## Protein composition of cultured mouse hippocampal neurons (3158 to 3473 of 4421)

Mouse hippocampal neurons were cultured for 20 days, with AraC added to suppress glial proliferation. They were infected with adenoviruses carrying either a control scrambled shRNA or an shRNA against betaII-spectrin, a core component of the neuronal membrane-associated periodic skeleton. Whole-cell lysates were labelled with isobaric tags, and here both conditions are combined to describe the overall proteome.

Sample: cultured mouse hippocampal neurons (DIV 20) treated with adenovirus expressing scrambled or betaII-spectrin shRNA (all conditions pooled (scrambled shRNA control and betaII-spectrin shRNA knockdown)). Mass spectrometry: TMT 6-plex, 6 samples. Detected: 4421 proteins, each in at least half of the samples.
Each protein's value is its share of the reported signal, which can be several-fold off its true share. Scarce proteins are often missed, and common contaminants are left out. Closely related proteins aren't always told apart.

  Mindy1 Ubiquitin carboxyl-terminal hydrolase MINDY-1 [Q76LS9]: 8.9 ppm
  Cntn2 Contactin-2 [Q61330]: 8.9 ppm
  Tmem74 Transmembrane protein 74 [Q8BQU7]: 8.9 ppm
  Ubqln4 Ubiquilin-4 [Q99NB8]: 8.9 ppm
  Adam10 Disintegrin and metalloproteinase domain-containing protein 10 [O35598]: 8.9 ppm
  Shc3 SHC-transforming protein 3 [Q61120]: 8.8 ppm
  Slc44a1 Choline transporter-like protein 1 [Q6X893]: 8.8 ppm
  Tmem9b Transmembrane protein 9B [Q9JJR8]: 8.8 ppm
  Cnbp CCHC-type zinc finger nucleic acid binding protein [P53996]: 8.8 ppm
  Ctif CBP80/20-dependent translation initiation factor [Q6PEE2]: 8.8 ppm
  Sorbs1 Sorbin and SH3 domain-containing protein 1 [Q62417]: 8.8 ppm
  Emc10 ER membrane protein complex subunit 10 [Q3TAS6]: 8.8 ppm
  Ndufaf5 Arginine-hydroxylase NDUFAF5, mitochondrial [A2APY7]: 8.8 ppm
  Ado 2-aminoethanethiol dioxygenase [Q6PDY2]: 8.8 ppm
  Efnb3 Ephrin-B3 [O35393]: 8.8 ppm
  Fbxl18 F-box domain-containing protein [E9PYR1]: 8.8 ppm
  Rhot2 Mitochondrial Rho GTPase 2 [Q8JZN7]: 8.7 ppm
  RO60 RNA-binding protein Ro60 [O08848]: 8.7 ppm
  Gsdme Gasdermin-E [Q9Z2D3]: 8.7 ppm
  Ubxn4 UBX domain-containing protein 4 [Q8VCH8]: 8.7 ppm
  Lmtk2 Serine/threonine-protein kinase LMTK2 [Q3TYD6]: 8.7 ppm
  Sec24a Protein transport protein Sec24A [Q3U2P1]: 8.7 ppm
  Dcun1d4 DCN1-like protein 4 [Q8CCA0]: 8.7 ppm
  Rpap3 RNA polymerase II-associated protein 3 [Q9D706]: 8.7 ppm
  Pex5 Peroxisomal targeting signal 1 receptor [O09012]: 8.7 ppm
  Dennd10 DENN domain-containing protein 10 [Q9D8N2]: 8.7 ppm
  Irf2bpl Probable E3 ubiquitin-protein ligase IRF2BPL [Q8K3X4]: 8.7 ppm
  Usp46 Ubiquitin carboxyl-terminal hydrolase 46 [P62069]: 8.7 ppm
  Ufsp2 Ufm1-specific protease 2 [Q99K23]: 8.7 ppm
  Dennd1a DENN domain-containing protein 1A [Q8K382]: 8.6 ppm
  Stmn4 Stathmin-4 [P63042]: 8.6 ppm
  Fam234b Protein FAM234B [Q8BYI8]: 8.6 ppm
  Cnot3 CCR4-NOT transcription complex subunit 3 [Q8K0V4]: 8.6 ppm
  Pik3r4 Phosphoinositide 3-kinase regulatory subunit 4 [Q8VD65]: 8.6 ppm
  Cirbp Cold-inducible RNA-binding protein [P60824]: 8.6 ppm
  Arhgef17 Rho guanine nucleotide exchange factor 17 [Q80U35]: 8.6 ppm
  Zw10 Centromere/kinetochore protein zw10 homolog [O54692]: 8.6 ppm
  Rpe Ribulose-phosphate 3-epimerase [Q8VEE0]: 8.5 ppm
  Stk4 Serine/threonine-protein kinase 4 [Q9JI11]: 8.5 ppm
  Lrch2 Leucine-rich repeat and calponin homology domain-containing protein 2 [Q3UMG5]: 8.5 ppm
  Tsfm Elongation factor Ts, mitochondrial [Q9CZR8]: 8.5 ppm
  Ap1s2 AP-1 complex subunit sigma-2 [Q9DB50]: 8.5 ppm
  Sez6l Seizure 6-like protein [Q6P1D5]: 8.5 ppm
  Slc17a6 Vesicular glutamate transporter 2 [Q8BLE7]: 8.5 ppm
  Clu Clusterin [Q06890]: 8.5 ppm
  Prpf8 Pre-mRNA-processing-splicing factor 8 [Q99PV0]: 8.5 ppm
  Gbf1 Golgi-specific brefeldin A-resistance guanine nucleotide exchange factor 1 [Q6DFZ1]: 8.5 ppm
  Akap9 A-kinase anchor protein 9 [Q70FJ1]: 8.5 ppm
  Plxdc2 Plexin domain-containing protein 2 [Q9DC11]: 8.5 ppm
  Adi1 Acireductone dioxygenase [Q99JT9]: 8.5 ppm
  Rcc2 Protein RCC2 [Q8BK67]: 8.5 ppm
  Rab33b Ras-related protein Rab-33B [O35963]: 8.5 ppm
  Slc4a1ap FHA domain-containing protein [E9PX68]: 8.5 ppm
  MGI:2385132 Splicing factor C9orf78 homolog [Q3TQI7]: 8.5 ppm
  Sec63 Translocation protein SEC63 homolog [Q8VHE0]: 8.4 ppm
  Tubg1 Tubulin gamma-1 chain [P83887]: 8.4 ppm
  Plat Tissue-type plasminogen activator [P11214]: 8.4 ppm
  Crbn Protein cereblon [Q8C7D2]: 8.4 ppm
  B3gat3 Galactosylgalactosylxylosylprotein 3-beta-glucuronosyltransferase 3 [P58158]: 8.4 ppm
  Clmp CXADR-like membrane protein [Q8R373]: 8.4 ppm
  Cdk14 Cyclin-dependent kinase 14 [O35495]: 8.4 ppm
  Gnal Guanine nucleotide-binding protein G(olf) subunit alpha [Q8CGK7]: 8.4 ppm
  Ubqln1 Ubiquilin-1 [Q8R317]: 8.3 ppm
  Adam15 Disintegrin and metalloproteinase domain-containing protein 15 [O88839]: 8.3 ppm
  Vps8 Vacuolar protein sorting-associated protein 8 homolog [Q0P5W1]: 8.3 ppm
  Ccn3 CCN family member 3 [Q64299]: 8.3 ppm
  Zfr2 DZF domain-containing protein [E9Q5M4]: 8.3 ppm
  Pdzd8 PDZ domain-containing protein 8 [B9EJ80]: 8.3 ppm
  Slc12a9 Solute carrier family 12 member 9 [Q99MR3]: 8.3 ppm
  Ccsap Centriole, cilia and spindle-associated protein [Q8QZT2]: 8.3 ppm
  Map3k4 Mitogen-activated protein kinase kinase kinase 4 [O08648]: 8.3 ppm
  Usp39 Ubiquitin carboxyl-terminal hydrolase 39 [Q3TIX9]: 8.3 ppm
  Msra Mitochondrial peptide methionine sulfoxide reductase [Q9D6Y7]: 8.2 ppm
  Zpr1 Zinc finger protein ZPR1 [Q62384]: 8.2 ppm
  Smarca4 SWI/SNF-related matrix-associated actin-dependent regulator of chromatin subfamily A member 4 [Q3TKT4]: 8.2 ppm
  Cog2 Conserved oligomeric Golgi complex subunit 2 [Q921L5]: 8.2 ppm
  Scn1b Sodium channel regulatory subunit beta-1 [P97952]: 8.2 ppm
  Pmm2 Phosphomannomutase 2 [Q9Z2M7]: 8.2 ppm
  Adarb1 Double-stranded RNA-specific editase 1 [Q91ZS8]: 8.2 ppm
  Gabrb1 Gamma-aminobutyric acid receptor subunit beta-1 [P50571]: 8.2 ppm
  Uba3 NEDD8-activating enzyme E1 catalytic subunit [Q8C878]: 8.2 ppm
  Lsm8 U6 snRNA-associated Sm-like protein LSm8 [Q6ZWM4]: 8.2 ppm
  Ophn1 Oligophrenin-1 [Q99J31]: 8.2 ppm
  Kiaa1671 Uncharacterized protein KIAA1671 [Q8BRV5]: 8.1 ppm
  Alg1 Chitobiosyldiphosphodolichol beta-mannosyltransferase [Q921Q3]: 8.1 ppm
  Tmem214 Transmembrane protein 214 [Q8BM55]: 8.1 ppm
  Dtx3 Probable E3 ubiquitin-protein ligase DTX3 [Q80V91]: 8.1 ppm
  Lemd3 Inner nuclear membrane protein Man1 [Q9WU40]: 8.1 ppm
  Chmp7 Charged multivesicular body protein 7 [Q8R1T1]: 8.1 ppm
  Mybbp1a Myb-binding protein 1A [Q7TPV4]: 8.1 ppm
  Grid1 Glutamate receptor ionotropic, delta-1 [Q61627]: 8.1 ppm
  Ech1 Delta(3,5)-Delta(2,4)-dienoyl-CoA isomerase, mitochondrial [O35459]: 8.1 ppm
  Raf1 RAF proto-oncogene serine/threonine-protein kinase [Q99N57]: 8.1 ppm
  Prpf6 Pre-mRNA-processing factor 6 [Q91YR7]: 8 ppm
  Fmr1 Fragile X messenger ribonucleoprotein 1 [P35922]: 8 ppm
  Gab2 GRB2-associated-binding protein 2 [Q9Z1S8]: 8 ppm
  Fnbp1 Formin-binding protein 1 [Q80TY0]: 8 ppm
  Ciao1 Probable cytosolic iron-sulfur protein assembly protein CIAO1 [Q99KN2]: 8 ppm
  Ppp6c Serine/threonine-protein phosphatase 6 catalytic subunit [Q9CQR6]: 8 ppm
  Snrpa1 U2 small nuclear ribonucleoprotein A' [P57784]: 8 ppm
  Sdc2 Syndecan-2 [P43407]: 8 ppm
  Irf2bp1 Interferon regulatory factor 2-binding protein 1 [Q8R3Y8]: 7.9 ppm
  Gabra5 Gamma-aminobutyric acid receptor subunit alpha-5 [Q8BHJ7]: 7.9 ppm
  Itga4 Integrin alpha-4 [Q00651]: 7.9 ppm
  Gdap2 Ganglioside-induced differentiation-associated protein 2 [Q9DBL2]: 7.9 ppm
  Commd2 COMM domain-containing protein 2 [Q8BXC6]: 7.9 ppm
  Uap1l1 UDP-N-acetylhexosamine pyrophosphorylase-like protein 1 [Q3TW96]: 7.9 ppm
  Kiaa1549 UPF0606 protein KIAA1549 [Q68FD9]: 7.9 ppm
  Fam241b Protein FAM241B [Q9D882]: 7.9 ppm
  Lsm14a Protein LSM14 homolog A [Q8K2F8]: 7.9 ppm
  Agtpbp1 Cytosolic carboxypeptidase 1 [Q641K1]: 7.9 ppm
  Tmcc1 Transmembrane and coiled-coil domains protein 1 [Q69ZZ6]: 7.9 ppm
  Clmn Calmin [Q8C5W0]: 7.9 ppm
  Nwd2 NACHT and WD repeat domain-containing protein 2 [Q6P5U7]: 7.9 ppm
  Gria4 Glutamate receptor 4 [Q9Z2W8]: 7.9 ppm
  Vkorc1l1 Vitamin K epoxide reductase complex subunit 1-like protein 1 [Q6TEK5]: 7.9 ppm
  Ubash3b Ubiquitin-associated and SH3 domain-containing protein B [Q8BGG7]: 7.9 ppm
  Ankrd17 Ankyrin repeat domain-containing protein 17 [Q99NH0]: 7.9 ppm
  Eftud2 116 kDa U5 small nuclear ribonucleoprotein component [O08810]: 7.9 ppm
  Aarsd1 Alanyl-tRNA editing protein Aarsd1 [Q3THG9]: 7.8 ppm
  Bola2 BolA-like protein 2 [Q8BGS2]: 7.8 ppm
  Enoph1 Enolase-phosphatase E1 [Q8BGB7]: 7.8 ppm
  Tubgcp2 Gamma-tubulin complex component 2 [Q921G8]: 7.8 ppm
  Prps2 Ribose-phosphate pyrophosphokinase 2 [Q9CS42]: 7.8 ppm
  Cnp 2',3'-cyclic-nucleotide 3'-phosphodiesterase [P16330]: 7.8 ppm
  Hap1 Huntingtin-associated protein 1 [O35668]: 7.8 ppm
  Slc17a5 Sialin [Q8BN82]: 7.8 ppm
  Mrpl43 Large ribosomal subunit protein mL43 [Q99N89]: 7.8 ppm
  Fhip1b FHF complex subunit HOOK-interacting protein 1B [Q3U2I3]: 7.8 ppm
  Pcdha12 Protocadherin alpha 12 [Q91Y18]: 7.8 ppm
  Tacc2 Transforming acidic coiled-coil-containing protein 2 [Q9JJG0]: 7.8 ppm
  Pcdhga4 Protocadherin gamma-A4 [Q91XY4]: 7.8 ppm
  Azi2 5-azacytidine-induced protein 2 [Q9QYP6]: 7.8 ppm
  Eif2b5 Translation initiation factor eIF2B subunit epsilon [Q8CHW4]: 7.8 ppm
  Ufl1 E3 UFM1-protein ligase 1 [Q8CCJ3]: 7.8 ppm
  Galnt17 Polypeptide N-acetylgalactosaminyltransferase 17 [Q7TT15]: 7.8 ppm
  Zdhhc17 Palmitoyltransferase ZDHHC17 [Q80TN5]: 7.8 ppm
  Poglut1 Protein O-glucosyltransferase 1 [Q8BYB9]: 7.8 ppm
  Ssr4 Translocon-associated protein subunit delta [Q62186]: 7.8 ppm
  Celf6 CUGBP Elav-like family member 6 [Q7TN33]: 7.7 ppm
  Lrrc8b Volume-regulated anion channel subunit LRRC8B [Q5DU41]: 7.7 ppm
  Dpm1 Dolichol-phosphate mannosyltransferase subunit 1 [O70152]: 7.7 ppm
  Lrfn3 Leucine-rich repeat and fibronectin type-III domain-containing protein 3 [Q8BLY3]: 7.7 ppm
  Eif4a3 Eukaryotic initiation factor 4A-III [Q91VC3]: 7.7 ppm
  Scd3 Acyl-CoA desaturase 3 [Q99PL7]: 7.6 ppm
  Eefsec Selenocysteine-specific elongation factor [Q9JHW4]: 7.6 ppm
  Syt12 Synaptotagmin-12 [Q920N7]: 7.6 ppm
  Man1a2 Mannosyl-oligosaccharide 1,2-alpha-mannosidase IB [P39098]: 7.6 ppm
  Fibp Acidic fibroblast growth factor intracellular-binding protein [Q9JI19]: 7.6 ppm
  Adrm1 Proteasomal ubiquitin receptor ADRM1 [Q9JKV1]: 7.6 ppm
  Maco1 Macoilin [Q7TQE6]: 7.6 ppm
  Parp1 Poly [ADP-ribose] polymerase 1 [P11103]: 7.6 ppm
  Stx6 Syntaxin-6 [Q9JKK1]: 7.5 ppm
  Dnal1 Dynein axonemal light chain 1 [Q05A62]: 7.5 ppm
  Ptprg Receptor-type tyrosine-protein phosphatase gamma [Q05909]: 7.5 ppm
  Stard3nl STARD3 N-terminal-like protein [Q9DCI3]: 7.5 ppm
  Mccc1 Methylcrotonoyl-CoA carboxylase subunit alpha, mitochondrial [Q99MR8]: 7.5 ppm
  Slc8a3 Sodium/calcium exchanger 3 [S4R2P9]: 7.5 ppm
  Elapor2 Endosome/lysosome-associated apoptosis and autophagy regulator family member 2 [Q3UZV7]: 7.5 ppm
  Galnt16 Polypeptide N-acetylgalactosaminyltransferase 16 [Q9JJ61]: 7.5 ppm
  Smc3 Structural maintenance of chromosomes protein 3 [Q9CW03]: 7.5 ppm
  Ulk2 Serine/threonine-protein kinase ULK2 [Q9QY01]: 7.5 ppm
  Bdnf Neurotrophic factor BDNF precursor form [P21237]: 7.5 ppm
  Adcy1 Adenylate cyclase type 1 [O88444]: 7.5 ppm
  Lrrfip2 Leucine-rich repeat flightless-interacting protein 2 [Q91WK0]: 7.5 ppm
  Surf1 Surfeit locus protein 1 [P09925]: 7.4 ppm
  Cbl E3 ubiquitin-protein ligase CBL [P22682]: 7.4 ppm
  Rufy1 RUN and FYVE domain-containing protein 1 [Q8BIJ7]: 7.4 ppm
  Sts Steryl-sulfatase [P50427]: 7.4 ppm
  Ipo11 Importin-11 [Q8K2V6]: 7.4 ppm
  Eif2b4 Translation initiation factor eIF2B subunit delta [Q61749]: 7.4 ppm
  Hibadh 3-hydroxyisobutyrate dehydrogenase, mitochondrial [Q99L13]: 7.4 ppm
  Eml6 Echinoderm microtubule-associated protein-like 6 [Q5SQM0]: 7.4 ppm
  Pex13 Peroxisomal membrane protein PEX13 [Q9D0K1]: 7.4 ppm
  Csnk1a1 Casein kinase I isoform alpha [Q8BK63]: 7.4 ppm
  Als2 Alsin [Q920R0]: 7.4 ppm
  Ptprf Receptor-type tyrosine-protein phosphatase F [A2A8L5]: 7.4 ppm
  H2az2 Histone H2A.V [Q3THW5]: 7.4 ppm
  Serpinh1 Serpin H1 [P19324]: 7.4 ppm
  Msmo1 Methylsterol monooxygenase 1 [Q9CRA4]: 7.4 ppm
  Mt3 Metallothionein-3 [P28184]: 7.4 ppm
  Skic8 Superkiller complex protein 8 [Q9ERF3]: 7.4 ppm
  Mta2 Metastasis-associated protein MTA2 [Q9R190]: 7.4 ppm
  Adgrb3 Adhesion G protein-coupled receptor B3 [Q80ZF8]: 7.3 ppm
  Fcsk L-fucose kinase [Q7TMC8]: 7.3 ppm
  Smcr8 Guanine nucleotide exchange protein SMCR8 [Q3UMB5]: 7.3 ppm
  Fbxo6 F-box only protein 6 [Q9QZN4]: 7.3 ppm
  Rbm33 RNA-binding protein 33 [Q9CXK9]: 7.3 ppm
  Sh3bp5l SH3 domain-binding protein 5-like [Q99LH9]: 7.3 ppm
  Chchd4 Mitochondrial intermembrane space import and assembly protein 40 [Q8VEA4]: 7.3 ppm
  Arih2 E3 ubiquitin-protein ligase ARIH2 [Q9Z1K6]: 7.3 ppm
  Mtpap Poly(A) RNA polymerase, mitochondrial [Q9D0D3]: 7.3 ppm
  Tbc1d23 TBC1 domain family member 23 [Q8K0F1]: 7.3 ppm
  Mob1b MOB kinase activator 1B [Q8BPB0]: 7.3 ppm
  Dnajc10 DnaJ homolog subfamily C member 10 [Q9DC23]: 7.3 ppm
  Akap6 A kinase (PRKA) anchor protein 6 [E9Q9K8]: 7.3 ppm
  Nenf Neudesin [Q9CQ45]: 7.3 ppm
  Acss2 Acetyl-coenzyme A synthetase, cytoplasmic [Q9QXG4]: 7.2 ppm
  Snx15 Sorting nexin-15 [Q91WE1]: 7.2 ppm
  Exd2 Exonuclease 3'-5' domain-containing protein 2 [Q8VEG4]: 7.2 ppm
  Pelp1 Proline-, glutamic acid- and leucine-rich protein 1 [Q9DBD5]: 7.2 ppm
  Tnr Tenascin-R [Q8BYI9]: 7.2 ppm
  Gpcpd1 Glycerophosphocholine phosphodiesterase GPCPD1 [Q8C0L9]: 7.2 ppm
  Ntng2 Netrin-G2 [Q8R4F1]: 7.2 ppm
  Mta1 Metastasis-associated protein MTA1 [Q8K4B0]: 7.2 ppm
  Snx7 Sorting nexin-7 [Q9CY18]: 7.2 ppm
  Tbk1 Serine/threonine-protein kinase TBK1 [Q9WUN2]: 7.2 ppm
  Rundc3b RUN domain-containing protein 3B [Q6PDC0]: 7.2 ppm
  Tbcel Tubulin-specific chaperone cofactor E-like protein [Q8C5W3]: 7.1 ppm
  Mmaa Methylmalonic aciduria type A homolog, mitochondrial [Q8C7H1]: 7.1 ppm
  Ahi1 Jouberin [Q8K3E5]: 7.1 ppm
  Ero1a ERO1-like protein alpha [Q8R180]: 7.1 ppm
  Trappc2l Trafficking protein particle complex subunit 2-like protein [Q9JME7]: 7.1 ppm
  Rnf25 E3 ubiquitin-protein ligase RNF25 [Q9QZR0]: 7.1 ppm
  Tbc1d7 TBC1 domain family member 7 [Q9D0K0]: 7.1 ppm
  Armcx3 Armadillo repeat-containing X-linked protein 3 [Q8BHS6]: 7.1 ppm
  Apc2 Adenomatous polyposis coli protein 2 [Q9Z1K7]: 7.1 ppm
  Hook1 Protein Hook homolog 1 [Q8BIL5]: 7.1 ppm
  Igsf21 Immunoglobulin superfamily member 21 [Q7TNR6]: 7 ppm
  Mtmr7 Phosphatidylinositol-3-phosphate phosphatase MTMR7 [Q9Z2C9]: 7 ppm
  Mettl7a1 Methyltransf_11 domain-containing protein [Q8C6B0]: 7 ppm
  Syne1 Nesprin-1 [Q6ZWR6]: 7 ppm
  Spats2l SPATS2-like protein [Q91WJ7]: 7 ppm
  Retreg3 Reticulophagy regulator 3 [Q9CQV4]: 7 ppm
  Flrt3 Leucine-rich repeat transmembrane protein FLRT3 [Q8BGT1]: 7 ppm
  Ano10 Anoctamin-10 [Q8BH79]: 7 ppm
  Prrc2b Protein PRRC2B [Q7TPM1]: 7 ppm
  Carmil3 Capping protein, Arp2/3 and myosin-I linker protein 3 [Q3UFQ8]: 7 ppm
  Cst3 Cystatin-C [P21460]: 7 ppm
  RtcA RNA 3'-terminal phosphate cyclase [Q9D7H3]: 7 ppm
  Dtymk Thymidylate kinase [P97930]: 7 ppm
  Cd81 CD81 antigen [P35762]: 7 ppm
  Morc2a ATPase MORC2A [Q69ZX6]: 6.9 ppm
  Ccdc124 Coiled-coil domain-containing protein 124 [Q9D8X2]: 6.9 ppm
  Clptm1 Putative lipid scramblase CLPTM1 [Q8VBZ3]: 6.9 ppm
  Stx5 Syntaxin-5 [Q8K1E0]: 6.9 ppm
  Cert1 Ceramide transfer protein [Q9EQG9]: 6.9 ppm
  Apbb1 Amyloid beta precursor protein binding family B member 1 [Q9QXJ1]: 6.9 ppm
  Mtres1 Mitochondrial transcription rescue factor 1 [Q9CQF4]: 6.9 ppm
  Acot2 Acyl-coenzyme A thioesterase 2, mitochondrial [Q9QYR9]: 6.9 ppm
  Naa10 N-alpha-acetyltransferase 10 [Q9QY36]: 6.9 ppm
  St8sia3 Alpha-N-acetylneuraminate alpha-2,8-sialyltransferase ST8SIA3 [Q64689]: 6.9 ppm
  Nck2 Cytoplasmic protein NCK2 [O55033]: 6.9 ppm
  Dscaml1 Cell adhesion molecule DSCAML1 [Q4VA61]: 6.9 ppm
  Snta1 Alpha-1-syntrophin [Q61234]: 6.9 ppm
  Sorl1 Sortilin-related receptor [O88307]: 6.9 ppm
  Kyat1 Kynurenine--oxoglutarate transaminase 1 [Q8BTY1]: 6.9 ppm
  Lyplal1 Lysophospholipase-like protein 1 [Q3UFF7]: 6.9 ppm
  Psen1 Presenilin-1 [P49769]: 6.9 ppm
  Smarca5 SWI/SNF-related matrix-associated actin-dependent regulator of chromatin subfamily A member 5 [Q91ZW3]: 6.8 ppm
  Spry2 Protein sprouty homolog 2 [Q9QXV8]: 6.8 ppm
  Prpf40b Pre-mRNA-processing factor 40 homolog B [Q80W14]: 6.8 ppm
  Arl15 ADP-ribosylation factor-like protein 15 [Q8BGR6]: 6.8 ppm
  Ctps2 CTP synthase 2 [P70303]: 6.8 ppm
  Prkaa1 5'-AMP-activated protein kinase catalytic subunit alpha-1 [Q5EG47]: 6.8 ppm
  Slitrk1 SLIT and NTRK-like protein 1 [Q810C1]: 6.8 ppm
  Blvra Biliverdin reductase A [Q9CY64]: 6.8 ppm
  Mlf2 Myeloid leukemia factor 2 [Q99KX1]: 6.8 ppm
  Yipf3 Protein YIPF3 [Q3UDR8]: 6.8 ppm
  Pik3c3 Phosphatidylinositol 3-kinase catalytic subunit type 3 [Q6PF93]: 6.7 ppm
  Otud6b Deubiquitinase OTUD6B [Q8K2H2]: 6.7 ppm
  Blvrb Flavin reductase (NADPH) [Q923D2]: 6.7 ppm
  Rnf141 RING finger protein 141 [Q99MB7]: 6.7 ppm
  Csdc2 Cold shock domain-containing protein C2 [Q91YQ3]: 6.7 ppm
  Myh14 Myosin-14 [Q6URW6]: 6.7 ppm
  Wls Protein wntless homolog [Q6DID7]: 6.7 ppm
  Plekha1 Pleckstrin homology domain-containing family A member 1 [Q8BUL6]: 6.7 ppm
  Sipa1l3 Signal-induced proliferation-associated 1-like protein 3 [G3X9J0]: 6.7 ppm
  Fam114a2 Protein FAM114A2 [Q8VE88]: 6.7 ppm
  Glra2 Glycine receptor subunit alpha-2 [Q7TNC8]: 6.6 ppm
  Iqsec2 IQ motif and SEC7 domain-containing protein 2 [Q5DU25]: 6.6 ppm
  Nkrf NF-kappa-B-repressing factor [Q8BY02]: 6.6 ppm
  Ube2q1 Ubiquitin-conjugating enzyme E2 Q1 [Q7TSS2]: 6.6 ppm
  U2surp U2 snRNP-associated SURP motif-containing protein [Q6NV83]: 6.6 ppm
  Ptn Pleiotrophin [P63089]: 6.6 ppm
  Efnb2 Ephrin-B2 [P52800]: 6.6 ppm
  Cpox Oxygen-dependent coproporphyrinogen-III oxidase, mitochondrial [P36552]: 6.6 ppm
  Kpna1 Importin subunit alpha-5 [Q60960]: 6.6 ppm
  Qtrt1 Queuine tRNA-ribosyltransferase catalytic subunit 1 [Q9JMA2]: 6.6 ppm
  Washc4 WASH complex subunit 4 [Q3UMB9]: 6.5 ppm
  Elapor1 Endosome/lysosome-associated apoptosis and autophagy regulator 1 [A2AFS3]: 6.5 ppm
  Cand2 Cullin-associated NEDD8-dissociated protein 2 [Q6ZQ73]: 6.5 ppm
  Wwp1 NEDD4-like E3 ubiquitin-protein ligase WWP1 [Q8BZZ3]: 6.5 ppm
  Adcyap1r1 Pituitary adenylate cyclase-activating polypeptide type I receptor [P70205]: 6.5 ppm
  Ccs Copper chaperone for superoxide dismutase [Q9WU84]: 6.5 ppm
  Rtn4rl2 Reticulon-4 receptor-like 2 [Q7M6Z0]: 6.5 ppm
  Rbsn Rabenosyn-5 [Q80Y56]: 6.5 ppm
  Strbp Spermatid perinuclear RNA-binding protein [Q91WM1]: 6.5 ppm
  Nectin2 Nectin-2 [P32507]: 6.4 ppm
  Ddrgk1 DDRGK domain-containing protein 1 [Q80WW9]: 6.4 ppm
  Mfsd1 Lysosomal dipeptide transporter MFSD1 [Q9DC37]: 6.4 ppm
  Tpp1 Tripeptidyl-peptidase 1 [O89023]: 6.4 ppm
  Rasa3 Ras GTPase-activating protein 3 [Q60790]: 6.4 ppm
  Wdr11 WD repeat-containing protein 11 [Q8K1X1]: 6.4 ppm
  Lpcat3 Lysophospholipid acyltransferase 5 [Q91V01]: 6.4 ppm
  Fstl1 Follistatin-related protein 1 [Q62356]: 6.4 ppm
  Ralgps1 Ras-specific guanine nucleotide-releasing factor RalGPS1 [A2AR50]: 6.4 ppm
  Yipf5 Protein YIPF5 [Q9EQQ2]: 6.3 ppm
  Itpk1 Inositol-tetrakisphosphate 1-kinase [Q8BYN3]: 6.3 ppm
  Phf6 PHD finger protein 6 [Q9D4J7]: 6.3 ppm
  Macrod2 ADP-ribose glycohydrolase MACROD2 [Q3UYG8]: 6.3 ppm
  Phactr2 Phosphatase and actin regulator [B1AVP0]: 6.3 ppm
  Rap2c Ras-related protein Rap-2c [Q8BU31]: 6.3 ppm
  Umps Uridine 5'-monophosphate synthase [P13439]: 6.3 ppm
  Disp2 Protein dispatched homolog 2 [Q8CIP5]: 6.3 ppm
  Stk32c Serine/threonine-protein kinase 32C [Q8QZV4]: 6.2 ppm
  Vps37a Vacuolar protein sorting-associated protein 37A [Q8CHS8]: 6.2 ppm
  Slc27a1 Long-chain fatty acid transport protein 1 [Q60714]: 6.2 ppm
  Sdhaf1 Succinate dehydrogenase assembly factor 1, mitochondrial [Q3U276]: 6.2 ppm
  Cstf3 Cleavage stimulation factor subunit 3 [Q99LI7]: 6.2 ppm
  Ecsit Evolutionarily conserved signaling intermediate in Toll pathway, mitochondrial [Q9QZH6]: 6.2 ppm
  Osbp2 Oxysterol-binding protein 2 [Q5QNQ6]: 6.2 ppm
  Naa25 N-alpha-acetyltransferase 25, NatB auxiliary subunit [Q8BWZ3]: 6.2 ppm
  Slitrk4 SLIT and NTRK-like protein 4 [Q810B8]: 6.2 ppm
  D430041D05Rik RIKEN cDNA D430041D05 gene [A0A2R8VKG2]: 6.2 ppm
  Acox3 Peroxisomal acyl-coenzyme A oxidase 3 [Q9EPL9]: 6.1 ppm